Bacteroides thetaiotaomicron BT_0817 Lipoprotein [Q8A9J8]

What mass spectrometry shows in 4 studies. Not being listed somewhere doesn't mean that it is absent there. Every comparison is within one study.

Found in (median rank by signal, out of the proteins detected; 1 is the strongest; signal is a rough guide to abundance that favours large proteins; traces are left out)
  cultured cells | rank 530 of 2000 (3 studies, 220 to 560)
  cultured cells (Bacteroides thetaiotaomicron with Agathobacter rectalis) | rank 580 of 2000 (1 study)

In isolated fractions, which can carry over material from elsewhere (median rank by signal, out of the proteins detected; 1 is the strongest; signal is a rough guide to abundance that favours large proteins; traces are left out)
  cultured cells, membranes | rank 400 of 3200 (1 study)

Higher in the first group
  Bacteroides thetaiotaomicron VPI-5482 cultures in minimal medium | mucin vs glucose as sole carbon source | 2.1x (n=3)
  Bacteroides thetaiotaomicron VPI-5482 cultures in minimal medium | soy protein vs glucose as sole carbon source | 1.7x (n=3)
  whole cells of Bacteroides thetaiotaomicron VPI-5482 | BT1221 (G6PDH) deletion vs wild type | 1.5x (n=6)
  whole cells of Bacteroides thetaiotaomicron VPI-5482 | rokA (glucokinase) deletion vs wild type | 1.6x (n=5)